**MYL5, myosin, light chain 5, regulatory in Sus scrofa**

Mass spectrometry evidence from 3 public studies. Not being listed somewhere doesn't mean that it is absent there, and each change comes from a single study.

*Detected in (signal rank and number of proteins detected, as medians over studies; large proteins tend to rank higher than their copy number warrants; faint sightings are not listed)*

* skeletal muscle — rank 100 of 1900 (2 studies, 99 to 110)
* left ventricle — rank 230 of 5000 (1 study)
* heart left ventricle — rank 160 of 1300 (1 study)
* right ventricle — rank 370 of 5000 (1 study)
* right atrium — rank 1300 of 5200 (1 study)
* left atrium — rank 3300 of 5200 (1 study)